Fecal metabolites of Swiss Webster mice mono-colonized with Bacteroides thetaiotaomicron versus germ-free

Germ-free adult male Swiss Webster mice were colonized by gavage with the single human gut bacterium Bacteroides thetaiotaomicron and kept on standard chow for four weeks, alongside germ-free controls. Feces were profiled by hydrophilic interaction chromatography mass spectrometry with identification against a library of authentic standards. B. thetaiotaomicron is a prominent gut Bacteroides species known for breaking down a wide range of dietary and host carbohydrates.

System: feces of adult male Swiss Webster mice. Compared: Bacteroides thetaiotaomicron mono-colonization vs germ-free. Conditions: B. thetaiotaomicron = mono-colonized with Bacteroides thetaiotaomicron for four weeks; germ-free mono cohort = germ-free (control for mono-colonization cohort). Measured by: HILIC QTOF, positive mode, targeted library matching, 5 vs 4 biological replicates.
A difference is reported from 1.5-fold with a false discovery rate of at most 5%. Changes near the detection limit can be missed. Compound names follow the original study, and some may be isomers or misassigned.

Of 80 compounds tested, 15 were higher and 17 lower in “B. thetaiotaomicron” than in “germ-free mono cohort”.

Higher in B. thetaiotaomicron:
* N-Methyl-aspartic acid | 23-fold
* Melatonin | 15-fold
* Ursocholic acid | 11-fold
* Riboflavin | 8.7-fold
* Putrescine | 6.1-fold
* Agmatine | 3.9-fold
* Nicotinamide | 3.4-fold
* Indolepropionic acid | 3.3-fold
* N,N-Dimethylglycine | 2.7-fold
* Glycerophosphocholine | 2.4-fold
* Choline | 1.9-fold
* Taurocholic acid | 1.8-fold
* 1-Methylnicotinamide | 1.7-fold
* Biliverdin | 1.6-fold
* 5-Hydroxylysine | 1.5-fold

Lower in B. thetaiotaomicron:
* Lactose | 450-fold
* Raffinose | 210-fold
* Thiamine | 29-fold
* Threonine | 17-fold
* 5-Methylcytosine | 15-fold
* Asparagine | 14-fold
* Glucosamine | 9.8-fold
* Guanosine | 9.1-fold
* Deoxycytidine | 5.9-fold
* Hypoxanthine | 3.7-fold
* Leucine or Norleucine | 2.7-fold
* Cortisol | 2.6-fold
* Allo-isoleucine or Isoleucine | 2.6-fold
* Serine | 2.6-fold
* Glutamine | 2.1-fold
* Glycine | 1.9-fold
* Citrulline | 1.8-fold

The steepest decreases are in dietary sugars, with lactose and raffinose each more than a hundredfold lower, matching this organism's capacity to degrade oligosaccharides. Several free amino acids and nucleosides, such as threonine, asparagine and guanosine, are also lower, suggesting their consumption by the colonizing bacterium.